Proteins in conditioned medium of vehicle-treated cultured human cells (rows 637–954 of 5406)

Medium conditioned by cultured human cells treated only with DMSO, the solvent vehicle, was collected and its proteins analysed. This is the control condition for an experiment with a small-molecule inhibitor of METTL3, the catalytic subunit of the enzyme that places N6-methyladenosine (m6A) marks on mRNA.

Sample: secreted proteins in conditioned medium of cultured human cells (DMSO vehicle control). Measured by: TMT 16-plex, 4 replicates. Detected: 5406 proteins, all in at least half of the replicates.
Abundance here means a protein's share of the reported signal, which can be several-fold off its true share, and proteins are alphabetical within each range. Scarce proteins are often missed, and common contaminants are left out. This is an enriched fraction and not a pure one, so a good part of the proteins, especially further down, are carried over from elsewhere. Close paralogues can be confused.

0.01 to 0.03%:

| gene | known location |
| --- | --- |
| ACADVL | mitochondrion |
| ACAT1 | mitochondrion |
| ACAT2 | cytoplasm and cytosol |
| ACO1 | cytoplasm and cytosol |
| ACSL4 | mitochondrion and peroxisome |
| ADAR | cytoplasm and nucleus |
| ADH5 | cytoplasm |
| ADK | nucleus and cytoplasm |
| AGA | lysosome |
| AHNAK2 | nucleus |
| AIFM1 | mitochondrion and cytoplasm |
| AK1 | cytoplasm |
| AKR1A1 | cytoplasm and cytosol |
| ALDH2 | mitochondrion |
| ANXA3 |  |
| ANXA4 | zymogen granule membrane |
| AP1B1 | Golgi and cytoplasmic vesicle |
| AP2M1 | cell membrane and membrane |
| API5 | nucleus and cytoplasm |
| APMAP | membrane |
| ARF4 | Golgi and membrane |
| ARF5 | Golgi and cytoplasm |
| ARPC1B | cytoplasm and cytoskeleton |
| ASPH | endoplasmic reticulum and sarcoplasmic reticulum membrane |
| ATAD3A | mitochondrion |
| ATAD3B | mitochondrion |
| ATL3 | endoplasmic reticulum |
| ATP12A | apical cell membrane |
| ATP1B1 | cell membrane and apical cell membrane |
| ATP2B1 | cell membrane and basolateral cell membrane |
| B4GALT1 | Golgi and cell membrane |
| BCAP31 | endoplasmic reticulum |
| BLVRA | cytoplasm and cytosol |
| BPNT1 |  |
| BSG | melanosome and cell membrane |
| C4A | secreted and synapse |
| CAB39 | cytoplasm |
| CAP2 | cell membrane |
| CAPRIN1 | cytoplasm and cytoplasmic ribonucleoprotein granule |
| CAPZA1 | cytoplasm and cytoskeleton |
| CAPZA2 |  |
| CAVIN1 | membrane and caveola |
| CBX3 | nucleus |
| CCDC124 | cytoplasm and cytoskeleton |
| CD9 | cell membrane and membrane |
| CEP290 | cytoplasm and cytoskeleton |
| CHMP4B | cytoplasm and cytosol |
| CKAP5 | cytoplasm and cytoskeleton |
| CLTA | cytoplasmic vesicle membrane and membrane |
| CLU | secreted and cytoplasm |
| CLUH | cytoplasm and cytoplasmic granule |
| CNDP2 | cytoplasm |
| CNP | membrane and melanosome |
| COL12A1 | secreted and extracellular space |
| COL4A2 | secreted and extracellular space |
| COL7A1 | secreted and extracellular space |
| COLGALT1 | endoplasmic reticulum |
| COPA | cytoplasm and Golgi |
| COPE | cytoplasm and Golgi |
| COPG1 | cytoplasm and Golgi |
| CS | mitochondrion |
| CTNNA1 | cytoplasm and cytoskeleton |
| CUL4B | cytoplasm and nucleus |
| DAP |  |
| DCBLD2 | membrane |
| DCTN1 | cytoplasm and cytoskeleton |
| DCTN2 | cytoplasm and cytoskeleton |
| DDAH1 |  |
| DDAH2 | cytoplasm and mitochondrion |
| DDX1 | nucleus and cytoplasm |
| DDX17 | nucleus and nucleolus |
| DENR | cytoplasm |
| DLST | mitochondrion and nucleus |
| DNAJB11 | endoplasmic reticulum |
| DNAJC8 | nucleus |
| DNM2 | cytoplasm and cytoskeleton |
| EEF1B2 |  |
| EEF1D | nucleus |
| EEF1E1 | cytoplasm and cytosol |
| EFHD2 | membrane raft |
| EIF2A |  |
| EIF2S2 | cytoplasm and cytosol |
| EIF3H | cytoplasm |
| EIF3I | cytoplasm |
| EIF4A3 | nucleus and cytoplasm |
| EIF4G1 | cytoplasm and nucleus |
| EIF5B | cytoplasm |
| ELAVL1 | cytoplasm and nucleus |
| EMC1 | endoplasmic reticulum |
| ENOPH1 | cytoplasm and nucleus |
| ESYT1 | endoplasmic reticulum and cell membrane |
| FABP5 | cytoplasm and nucleus |
| FAM136A |  |
| FAT1 | cell membrane and nucleus |
| FKBP3 | nucleus |
| FRAS1 | cell membrane |
| FUBP1 | nucleus |
| FXR1 | cytoplasm and cytoplasmic ribonucleoprotein granule |
| GALNT5 | Golgi |
| GALNT6 | Golgi |
| GALNT7 | Golgi |
| GBE1 |  |
| GCC2 | cytoplasm and Golgi |
| GLG1 | Golgi and cytoplasm |
| GLOD4 | mitochondrion |
| GLRX3 | cytoplasm and cytosol |
| GMFB |  |
| GMPS | cytoplasm and cytosol |
| GNAI2 | cytoplasm and cytoskeleton |
| GNB1 |  |
| GNB2 | cytoplasm and perinuclear region |
| GOLGB1 | Golgi |
| GPC1 | cell membrane and endosome |
| GRB2 | nucleus and cytoplasm |
| GRPEL1 | mitochondrion |
| GSPT1 |  |
| GSR | mitochondrion and cytoplasm |
| H2AC11 | nucleus and chromosome |
| H2AX | nucleus and chromosome |
| H2AZ1 | nucleus and chromosome |
| H3-3A | nucleus and chromosome |
| HADH | mitochondrion |
| HADHB | mitochondrion and endoplasmic reticulum |
| HDGF | nucleus and cytoplasm |
| HDLBP | cytoplasm and nucleus |
| HEBP1 | cytoplasm |
| HLA-B | cell membrane and endoplasmic reticulum |
| HLA-C | cell membrane and endoplasmic reticulum |
| HNRNPA0 | nucleus |
| HNRNPCL3 | nucleus |
| HNRNPF | nucleus and nucleoplasm |
| HNRNPH2 | nucleus and nucleoplasm |
| HNRNPH3 | nucleus |
| HNRNPUL2 | nucleus |
| HPCAL1 | membrane |
| HSD17B10 | mitochondrion |
| HSD17B4 | peroxisome |
| HTRA1 | cell membrane and secreted |
| IARS2 | mitochondrion |
| ITGA6 | cell membrane |
| ITPR3 | endoplasmic reticulum and cytoplasmic vesicle |
| KCTD12 | presynaptic cell membrane and postsynaptic cell membrane |
| KHDRBS1 | nucleus and cytoplasm |
| KMT2C | nucleus |
| KYNU | cytoplasm and cytosol |
| LAMB1 | secreted and extracellular space |
| LGALS3 | cytoplasm and nucleus |
| LIMA1 | cytoplasm and cell junction |
| LMAN1 | endoplasmic reticulum and Golgi |
| LNPEP | cell membrane and secreted |
| LRP2 | apical cell membrane and endosome lumen |
| LTBP4 | secreted and extracellular space |
| MAP1B | cytoplasm and cytoskeleton |
| MAP2K1 | cytoplasm and cytoskeleton |
| MARS1 | cytoplasm and cytosol |
| MAT2A |  |
| MATN2 | secreted |
| MCAM | membrane |
| MCM4 | nucleus and chromosome |
| MCM5 | nucleus and chromosome |
| MCM6 | nucleus and chromosome |
| MESD | endoplasmic reticulum |
| METAP2 | cytoplasm |
| MIA3 | endoplasmic reticulum |
| MKI67 | chromosome and nucleus |
| MLEC | endoplasmic reticulum |
| MUC5B | secreted |
| MYL9 | cytoplasm and cytoskeleton |
| MYO1C | cytoplasm and nucleus |
| NANS |  |
| NIT2 | cytoplasm |
| NLN | mitochondrion and cytoplasm |
| NNT | mitochondrion |
| NOMO1 | endoplasmic reticulum |
| NOMO3 | endoplasmic reticulum |
| NOTCH2 | cell membrane and nucleus |
| NSF | cytoplasm |
| NSFL1C | nucleus and Golgi |
| NUCB2 | Golgi and membrane |
| NUDCD1 | cytoplasm and nucleus |
| OPA1 | mitochondrion |
| P3H1 | endoplasmic reticulum and secreted |
| PAFAH1B1 | cytoplasm and cytoskeleton |
| PAICS |  |
| PALM2AKAP2 | apical cell membrane |
| PARP1 | chromosome and nucleus |
| PARVA | cell junction and focal adhesion |
| PCBP3 | cytoplasm |
| PCSK9 | cytoplasm and secreted |
| PDGFD | secreted |
| PDLIM5 | postsynaptic density and presynapse |
| PDLIM7 | cytoplasm and cytoskeleton |
| PGM2 | cytoplasm and cytosol |
| PGP |  |
| PHB1 | mitochondrion and nucleus |
| PITRM1 | mitochondrion |
| PLCG1 | cell projection and lamellipodium |
| PLD3 | endoplasmic reticulum and lysosome |
| PLIN3 | lipid droplet and endosome membrane |
| POR | endoplasmic reticulum |
| PPP2R1A | cytoplasm and nucleus |
| PPP3CA | cytoplasm and cell membrane |
| PPP5C | nucleus and cytoplasm |
| PRCP | lysosome |
| PRDX5 | mitochondrion and cytoplasm |
| PREP | cytoplasm |
| PRKACA | cytoplasm and cell membrane |
| PRMT1 | nucleus and nucleoplasm |
| PRPS1 |  |
| PRPS2 |  |
| PRSS23 | secreted |
| PSMA2 | cytoplasm and nucleus |
| PSMA4 | cytoplasm and nucleus |
| PSMB3 | cytoplasm and nucleus |
| PSMB5 | cytoplasm and nucleus |
| PSMC5 | cytoplasm and nucleus |
| PSMD1 |  |
| PSMD6 |  |
| PSME2 |  |
| PSPH | cytoplasm and cytosol |
| PTPN11 | cytoplasm and nucleus |
| PTPRS | cell membrane and cell projection |
| PYCR2 | cytoplasm and mitochondrion |
| RAB14 | recycling endosome and early endosome membrane |
| RAB27B | membrane and late endosome |
| RAB2A | endoplasmic reticulum and melanosome |
| RAB2B | cell membrane and endoplasmic reticulum |
| RAB5A | cell membrane and early endosome membrane |
| RAB5C | cell membrane and early endosome membrane |
| RAB6A | Golgi and cytoplasmic vesicle |
| RAC1 | cell membrane and melanosome |
| RAD23A | nucleus |
| RBM8A | nucleus and cytoplasm |
| RGMB | cell membrane and membrane raft |
| RHOA | cell membrane and cytoplasm |
| RHOC | cell membrane and cleavage furrow |
| RNPEP | secreted |
| ROBO1 | cell membrane and cell projection |
| RPL10A | cytoplasm |
| RPL11 | nucleus and nucleolus |
| RPL3 | nucleus and nucleolus |
| RPL4 | cytoplasm |
| RPL7 | cytoplasm |
| RPLP2 |  |
| RPN2 | endoplasmic reticulum |
| RPS13 | cytoplasm and nucleus |
| RPS16 | cytoplasm and nucleus |
| RPS19 | cytoplasm and nucleus |
| RPS2 | cytoplasm and nucleus |
| RPS21 | cytoplasm and cytosol |
| RPS25 | cytoplasm |
| RPS28 | cytoplasm and cytosol |
| RPS4X | cytoplasm and nucleus |
| RUVBL2 | nucleus and nucleoplasm |
| S100A10 |  |
| S100A11 | cytoplasm and nucleus |
| SAFB2 | cytoplasm and nucleus |
| SAP18 | nucleus and cytoplasm |
| SARS1 | cytoplasm and nucleus |
| SCP2 | peroxisome and cytoplasm |
| SDHA | mitochondrion |
| SEC23B | cytoplasmic vesicle and copii-coated vesicle membrane |
| SEC24C | cytoplasmic vesicle and copii-coated vesicle membrane |
| SEMA4B | membrane |
| SEPTIN11 | cytoplasm and cytoskeleton |
| SEPTIN9 | cytoplasm and cytoskeleton |
| SERBP1 | cytoplasm and nucleus |
| SERPINI1 | secreted and cytoplasmic vesicle |
| SF3A1 | nucleus |
| SF3B2 | nucleus |
| SLK | cytoplasm |
| SNRNP70 | nucleus and nucleoplasm |
| SNRPA | nucleus |
| SORD | mitochondrion and cell projection |
| SPTBN2 | cytoplasm and cytoskeleton |
| SPTBN4 | cytoplasm and cytoskeleton |
| SRSF3 | nucleus and cytoplasm |
| SRSF6 | nucleus |
| SRSF7 | nucleus and cytoplasm |
| SSBP1 | mitochondrion |
| SSRP1 | nucleus and nucleolus |
| STRAP | cytoplasm and nucleus |
| STRBP | cytoplasm |
| SWAP70 | cytoplasm and cell membrane |
| TCEA1 | nucleus |
| TES | cytoplasm and cell junction |
| TFG | endoplasmic reticulum |
| TFPI | secreted and microsome membrane |
| TGFB1 | secreted and extracellular space |
| TGFB2 | secreted and extracellular space |
| TIMM44 | mitochondrion |
| TLN2 | cytoplasm and cell junction |
| TM9SF2 | endosome membrane and Golgi |
| TMEM33 | endoplasmic reticulum and melanosome |
| TMOD2 | cytoplasm and cytoskeleton |
| TMPO | nucleus and chromosome |
| TNFRSF1A | cell membrane and Golgi |
| TNKS1BP1 | nucleus and cytoplasm |
| TOMM70 | mitochondrion |
| TPP1 | lysosome and melanosome |
| TRA2B | nucleus |
| TRIM25 | cytoplasm and stress granule |
| TWF1 | cytoplasm and cytoskeleton |
| TWF2 | cytoplasm and cytoskeleton |
| TXNL1 | cytoplasm and nucleus |
| U2AF2 | nucleus |
| UAP1 | cytoplasm and cytosol |
| UBE2K | cytoplasm |
| UCHL3 | cytoplasm |
| ULBP2 | cell membrane and endoplasmic reticulum |
| USP5 | cytoplasm and stress granule |
| VAPA | endoplasmic reticulum and cell membrane |
| VARS1 |  |
| VAT1 | cytoplasm and mitochondrion |
| VPS26A | cytoplasm and endosome membrane |
| YBX3 | cytoplasm and nucleus |
| ZFR | nucleus and cytoplasm |
| ZNF185 | cytoplasm and cytoskeleton |